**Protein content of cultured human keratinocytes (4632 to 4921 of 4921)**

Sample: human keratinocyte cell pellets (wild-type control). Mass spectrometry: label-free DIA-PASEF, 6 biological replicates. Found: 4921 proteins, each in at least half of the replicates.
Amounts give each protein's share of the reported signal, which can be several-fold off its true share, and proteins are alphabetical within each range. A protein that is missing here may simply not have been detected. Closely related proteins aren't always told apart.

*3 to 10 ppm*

| Gene | Protein name |
| --- | --- |
| ABLIM1 | Actin-binding LIM protein 1 |
| ACAD10 | Acyl-CoA dehydrogenase family member 10 |
| ACAD11 | Acyl-CoA dehydrogenase family member 11 |
| ACADS | Short-chain specific acyl-CoA dehydrogenase, mitochondrial |
| ADNP | Activity-dependent neuroprotector homeobox protein |
| AFF4 | AF4/FMR2 family member 4 |
| AFTPH | Aftiphilin |
| AGAP3 | Arf-GAP with GTPase, ANK repeat and PH domain-containing protein 3 |
| AGTRAP | Type-1 angiotensin II receptor-associated protein |
| AKAP1 | A-kinase anchor protein 1, mitochondrial |
| ALAD | Delta-aminolevulinic acid dehydratase |
| ANAPC2 | Anaphase-promoting complex subunit 2 |
| AP1S3 | AP-1 complex subunit sigma-3 |
| APOL2 | Apolipoprotein L2 |
| ARHGAP21 | Rho GTPase-activating protein 21 |
| ARHGEF11 | Rho guanine nucleotide exchange factor 11 |
| ARHGEF40 | Rho guanine nucleotide exchange factor 40 |
| ARMH3 | Armadillo-like helical domain-containing protein 3 |
| ATG101 | Autophagy-related protein 101 |
| ATM | Serine-protein kinase ATM |
| BECN1 | Beclin-1 |
| BIRC2 | Baculoviral IAP repeat-containing protein 2 |
| BLTP1 | Bridge-like lipid transfer protein family member 1 |
| C3 | Complement C3 |
| CARD6 | Caspase recruitment domain-containing protein 6 |
| CASP10 | Caspase-10 |
| CCDC88A | Girdin |
| CCDC9B | Coiled-coil domain-containing protein 9B |
| CEBPD | CCAAT/enhancer-binding protein delta |
| CERS3 | Ceramide synthase 3 |
| CFAP298 | Cilia- and flagella-associated protein 298 |
| CLK3 | Dual specificity protein kinase CLK3 |
| CMIP | C-Maf-inducing protein |
| CMSS1 | Protein CMSS1 |
| CMTR2 | Cap-specific mRNA (nucleoside-2'-O-)-methyltransferase 2 |
| CNOT2 | CCR4-NOT transcription complex subunit 2 |
| CNOT6L | CCR4-NOT transcription complex subunit 6-like |
| CNPY3 | Protein canopy homolog 3 |
| CNTN1 | Contactin-1 |
| COG8 | Conserved oligomeric Golgi complex subunit 8 |
| COIL | Coilin |
| COL18A1 | Collagen alpha-1(XVIII) chain |
| COL1A2 | Collagen alpha-2(I) chain |
| COMMD8 | COMM domain-containing protein 8 |
| COMTD1 | Catechol O-methyltransferase domain-containing protein 1 |
| COPZ2 | Coatomer subunit zeta-2 |
| COQ5 | 2-methoxy-6-polyprenyl-1,4-benzoquinol methylase, mitochondrial |
| COQ8B | Atypical kinase COQ8B, mitochondrial |
| COQ9 | Ubiquinone biosynthesis protein COQ9, mitochondrial |
| CPEB2 | Cytoplasmic polyadenylation element-binding protein 2 |
| CRYBG3 | Very large A-kinase anchor protein |
| CSTF2T | Cleavage stimulation factor subunit 2 tau variant |
| CTDSPL | CTD small phosphatase-like protein |
| CTNNAL1 | Alpha-catulin |
| CTSA | Lysosomal protective protein |
| CUSTOS | Protein CUSTOS |
| D2HGDH | D-2-hydroxyglutarate dehydrogenase, mitochondrial |
| DAGLB | Diacylglycerol lipase-beta |
| DDHD1 | Phospholipase DDHD1 |
| DGKQ | Diacylglycerol kinase theta |
| DHPS | Deoxyhypusine synthase |
| DHX32 | Putative pre-mRNA-splicing factor ATP-dependent RNA helicase DHX32 |
| DIP2C | Disco-interacting protein 2 homolog C |
| DMAC2L | ATP synthase subunit s, mitochondrial |
| DNAJC1 | DnaJ homolog subfamily C member 1 |
| DPF2 | Zinc finger protein ubi-d4 |
| DTNA | Dystrobrevin alpha |
| DVL1 | Segment polarity protein dishevelled homolog DVL-1 |
| E2F4 | Transcription factor E2F4 |
| EHBP1L1 | EH domain-binding protein 1-like protein 1 |
| ENO2 | Gamma-enolase |
| ENTPD3 | Ectonucleoside triphosphate diphosphohydrolase 3 |
| ENTPD5 | Nucleoside diphosphate phosphatase ENTPD5 |
| EPB41 | Protein 4.1 |
| ERCC5 | DNA excision repair protein ERCC-5 |
| ERI1 | 3'-5' exoribonuclease 1 |
| ERO1B | ERO1-like protein beta |
| FAM111A | Serine protease FAM111A |
| FAM20B | Glycosaminoglycan xylosylkinase |
| FAM234A | Protein FAM234A |
| FAS | Tumor necrosis factor receptor superfamily member 6 |
| FGD6 | FYVE, RhoGEF and PH domain-containing protein 6 |
| FIBP | Acidic fibroblast growth factor intracellular-binding protein |
| FUT8 | Alpha-(1,6)-fucosyltransferase |
| GBP6 | Guanylate-binding protein 6 |
| GCFC2 | Intron Large complex component GCFC2 |
| GDAP1 | Ganglioside-induced differentiation-associated protein 1 |
| GEMIN7 | Gem-associated protein 7 |
| GFOD1 | Glucose-fructose oxidoreductase domain-containing protein 1 |
| GGA3 | ADP-ribosylation factor-binding protein GGA3 |
| GLMP | Glycosylated lysosomal membrane protein |
| GMIP | GEM-interacting protein |
| GPR89A/GPR89B | Golgi pH regulator A |
| GPRC5C | G-protein coupled receptor family C group 5 member C |
| GPSM2 | G-protein-signaling modulator 2 |
| GRK2 | Beta-adrenergic receptor kinase 1 |
| GRK6 | G protein-coupled receptor kinase 6 |
| GSKIP | GSK3B-interacting protein |
| GTF2H4 | General transcription factor IIH subunit 4 |
| GUF1 | Translation factor GUF1, mitochondrial |
| HDAC6 | Protein deacetylase HDAC6 |
| HEATR5A | HEAT repeat-containing protein 5A |
| HELLS | Lymphoid-specific helicase |
| HERC2 | E3 ubiquitin-protein ligase HERC2 |
| HIKESHI | Protein Hikeshi |
| HLA-E | HLA class I histocompatibility antigen, alpha chain E |
| HPF1 | Histone PARylation factor 1 |
| HRNR | Hornerin |
| HSCB | Iron-sulfur cluster co-chaperone protein HscB |
| HYCC1 | Hyccin |
| IFIT1 | Antiviral innate immune response effector IFIT1 |
| IMPACT | Protein IMPACT |
| INTS14 | Integrator complex subunit 14 |
| INTS2 | Integrator complex subunit 2 |
| INTS5 | Integrator complex subunit 5 |
| IVNS1ABP | Influenza virus NS1A-binding protein |
| JAGN1 | Protein jagunal homolog 1 |
| JPT1 | Jupiter microtubule associated homolog 1 |
| KCTD21 | BTB/POZ domain-containing protein KCTD21 |
| KIF3C | Kinesin-like protein KIF3C |
| KIZ | Centrosomal protein kizuna |
| KXD1 | KxDL motif-containing protein 1 |
| LIG1 | DNA ligase 1 |
| LMAN2L | VIP36-like protein |
| LONP2 | Lon protease homolog 2, peroxisomal |
| LPGAT1 | Acyl-CoA:lysophosphatidylglycerol acyltransferase 1 |
| MALSU1 | Mitochondrial assembly of ribosomal large subunit protein 1 |
| MAPKAP1 | Target of rapamycin complex 2 subunit MAPKAP1 |
| MBD3 | Methyl-CpG-binding domain protein 3 |
| MBOAT2 | Membrane-bound glycerophospholipid O-acyltransferase 2 |
| MCUB | Calcium uniporter regulatory subunit MCUb, mitochondrial |
| MED1 | Mediator of RNA polymerase II transcription subunit 1 |
| MED17 | Mediator of RNA polymerase II transcription subunit 17 |
| MED4 | Mediator of RNA polymerase II transcription subunit 4 |
| MED6 | Mediator of RNA polymerase II transcription subunit 6 |
| MRPL52 | Large ribosomal subunit protein mL52 |
| MTG1 | Mitochondrial ribosome-associated GTPase 1 |
| MTX3 | Metaxin-3 |
| MYL6B | Myosin light chain 6B |
| NABP2 | SOSS complex subunit B1 |
| NBEAL2 | Neurobeachin-like protein 2 |
| NDC80 | Kinetochore protein NDC80 homolog |
| NDEL1 | Nuclear distribution protein nudE-like 1 |
| NEDD1 | Protein NEDD1 |
| NEURL4 | Neuralized-like protein 4 |
| NF1 | Neurofibromin |
| NIPBL | Nipped-B-like protein |
| NRP1 | Neuropilin-1 |
| NSUN6 | tRNA (cytosine(72)-C(5))-methyltransferase NSUN6 |
| NUDT12 | NAD-capped RNA hydrolase NUDT12 |
| OBSL1 | Obscurin-like protein 1 |
| OGFOD2 | 2-oxoglutarate and iron-dependent oxygenase domain-containing protein 2 |
| OSBPL1A | Oxysterol-binding protein-related protein 1 |
| OTUD4 | OTU domain-containing protein 4 |
| PANK3 | Pantothenate kinase 3 |
| PARS2 | Probable proline--tRNA ligase, mitochondrial |
| PARVB | Beta-parvin |
| PAWR | PRKC apoptosis WT1 regulator protein |
| PAXX | Protein PAXX |
| PDZD8 | PDZ domain-containing protein 8 |
| PHLDA2 | Pleckstrin homology-like domain family A member 2 |
| PHLDA3 | Pleckstrin homology-like domain family A member 3 |
| PIK3CB | Phosphatidylinositol 4,5-bisphosphate 3-kinase catalytic subunit beta isoform |
| PIP | Prolactin-inducible protein |
| PNPLA4 | Patatin-like phospholipase domain-containing protein 4 |
| POLR3C | DNA-directed RNA polymerase III subunit RPC3 |
| PPP1R11 | E3 ubiquitin-protein ligase PPP1R11 |
| PPP1R9B | Neurabin-2 |
| PPP2R5B | Serine/threonine-protein phosphatase 2A 56 kDa regulatory subunit beta isoform |
| PPP3CB | Serine/threonine-protein phosphatase 2B catalytic subunit beta isoform |
| PRIM1 | DNA primase small subunit |
| PRIM2 | DNA primase large subunit |
| PRKCZ | Protein kinase C zeta type |
| PRRC2B | Protein PRRC2B |
| PRUNE1 | Exopolyphosphatase PRUNE1 |
| PSMG4 | Proteasome assembly chaperone 4 |
| PTGR3 | Prostaglandin reductase 3 |
| PTK6 | Protein-tyrosine kinase 6 |
| PTPMT1 | Phosphatidylglycerophosphatase and protein-tyrosine phosphatase 1 |
| PTPN3 | Tyrosine-protein phosphatase non-receptor type 3 |
| PTPRG | Receptor-type tyrosine-protein phosphatase gamma |
| RAB11FIP1 | Rab11 family-interacting protein 1 |
| RAB24 | Ras-related protein Rab-24 |
| RBM22 | Pre-mRNA-splicing factor RBM22 |
| RBM38 | RNA-binding protein 38 |
| RBM45 | RNA-binding protein 45 |
| RICTOR | Rapamycin-insensitive companion of mTOR |
| RIOK1 | Serine/threonine-protein kinase RIO1 |
| RIPK2 | Receptor-interacting serine/threonine-protein kinase 2 |
| RNASET2 | Ribonuclease T2 |
| RNF170 | E3 ubiquitin-protein ligase RNF170 |
| RNF214 | RING finger protein 214 |
| ROBO1 | Roundabout homolog 1 |
| RPP25L | Ribonuclease P protein subunit p25-like protein |
| RPRD2 | Regulation of nuclear pre-mRNA domain-containing protein 2 |
| RPS19BP1 | Active regulator of SIRT1 |
| RPTOR | Regulatory-associated protein of mTOR |
| RSPRY1 | RING finger and SPRY domain-containing protein 1 |
| RUNX1 | Runt-related transcription factor 1 |
| SBNO1 | Protein strawberry notch homolog 1 |
| SBSN | Suprabasin |
| SCEL | Sciellin |
| SDCCAG8 | Serologically defined colon cancer antigen 8 |
| SDSL | Serine dehydratase-like |
| SENP8 | Sentrin-specific protease 8 |
| SH3BP5L | SH3 domain-binding protein 5-like |
| SH3PXD2A | SH3 and PX domain-containing protein 2A |
| SH3RF1 | E3 ubiquitin-protein ligase SH3RF1 |
| SH3RF2 | E3 ubiquitin-protein ligase SH3RF2 |
| SHOC2 | Leucine-rich repeat protein SHOC-2 |
| SIRT6 | NAD-dependent protein deacylase sirtuin-6 |
| SLC30A9 | Proton-coupled zinc antiporter SLC30A9, mitochondrial |
| SMAP2 | Stromal membrane-associated protein 2 |
| SMARCA1 | SWI/SNF-related matrix-associated actin-dependent regulator of chromatin subfamily A member 1 |
| SMC6 | Structural maintenance of chromosomes protein 6 |
| SMG6 | Telomerase-binding protein EST1A |
| SMPDL3A | Cyclic GMP-AMP phosphodiesterase SMPDL3A |
| SNCG | Gamma-synuclein |
| SNIP1 | Smad nuclear-interacting protein 1 |
| SNRNP27 | U4/U6.U5 small nuclear ribonucleoprotein 27 kDa protein |
| SNX7 | Sorting nexin-7 |
| SPIRE1 | Protein spire homolog 1 |
| SSH1 | Protein phosphatase Slingshot homolog 1 |
| STK38L | Serine/threonine-protein kinase 38-like |
| STXBP5 | Syntaxin-binding protein 5 |
| SULF2 | Extracellular sulfatase Sulf-2 |
| TAOK2 | Serine/threonine-protein kinase TAO2 |
| TASOR | Protein TASOR |
| TCAF1 | TRPM8 channel-associated factor 1 |
| TCEAL4 | Transcription elongation factor A protein-like 4 |
| TDRKH | Tudor and KH domain-containing protein |
| TGFB2 | Transforming growth factor beta-2 proprotein |
| THEM4 | Acyl-coenzyme A thioesterase THEM4 |
| TMPPE | Transmembrane protein with metallophosphoesterase domain |
| TNS3 | Tensin-3 |
| TPST2 | Protein-tyrosine sulfotransferase 2 |
| TRAF2 | TNF receptor-associated factor 2 |
| TRAF6 | TNF receptor-associated factor 6 |
| TRIM47 | E3 ubiquitin-protein ligase TRIM47 |
| TTC7B | Tetratricopeptide repeat protein 7B |
| TUT1 | Speckle targeted PIP5K1A-regulated poly(A) polymerase |
| TXNL4A | Thioredoxin-like protein 4A |
| UBXN7 | UBX domain-containing protein 7 |
| UHRF2 | E3 ubiquitin-protein ligase UHRF2 |
| UPF3B | Regulator of nonsense transcripts 3B |
| URB2 | Unhealthy ribosome biogenesis protein 2 homolog |
| UVRAG | UV radiation resistance-associated gene protein |
| VARS2 | Valine--tRNA ligase, mitochondrial |
| VDR | Vitamin D3 receptor |
| VEZT | Vezatin |
| VMA22 | Vacuolar ATPase assembly protein VMA22 |
| VPS50 | Syndetin |
| WASF1 | Actin-binding protein WASF1 |
| WDFY3 | WD repeat and FYVE domain-containing protein 3 |
| WDR37 | WD repeat-containing protein 37 |
| WDR89 | WD repeat-containing protein 89 |
| WIPF2 | WAS/WASL-interacting protein family member 2 |
| XPO4 | Exportin-4 |
| XPO6 | Exportin-6 |
| XXYLT1 | Xyloside xylosyltransferase 1 |
| YEATS2 | YEATS domain-containing protein 2 |
| YPEL5 | Protein yippee-like 5 |
| ZFAND1 | AN1-type zinc finger protein 1 |
| ZNF385A | Zinc finger protein 385A |
| ZNFX1 | NFX1-type zinc finger-containing protein 1 |
| ZWILCH | Protein zwilch homolog |

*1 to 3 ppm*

| Gene | Protein name |
| --- | --- |
| ADARB1 | Double-stranded RNA-specific editase 1 |
| CNNM4 | Metal transporter CNNM4 |
| EPN3 | Epsin-3 |
| FKBP7 | Peptidyl-prolyl cis-trans isomerase FKBP7 |
| FSAF1 | 40S small subunit processome assembly factor 1 |
| GATAD2A | Transcriptional repressor p66-alpha |
| GTF3C1 | General transcription factor 3C polypeptide 1 |
| IFIH1 | Interferon-induced helicase C domain-containing protein 1 |
| ISCU | Iron-sulfur cluster assembly enzyme ISCU |
| KATNB1 | Katanin p80 WD40 repeat-containing subunit B1 |
| KDM5C | Lysine-specific demethylase 5C |
| KIFC1 | Kinesin-like protein KIFC1 |
| KIRREL1 | Kin of IRRE-like protein 1 |
| MAP4K3 | Mitogen-activated protein kinase kinase kinase kinase 3 |
| MCFD2 | Multiple coagulation factor deficiency protein 2 |
| MPP7 | MAGUK p55 subfamily member 7 |
| MYO5B | Unconventional myosin-Vb |
| NCOR2 | Nuclear receptor corepressor 2 |
| SCYL3 | Protein-associating with the carboxyl-terminal domain of ezrin |
| STRIP1 | Striatin-interacting protein 1 |
| TACC3 | Transforming acidic coiled-coil-containing protein 3 |
| TRAPPC2/TRAPPC2B | Trafficking protein particle complex subunit 2 |
| TTI2 | TELO2-interacting protein 2 |
| TYSND1 | Peroxisomal leader peptide-processing protease |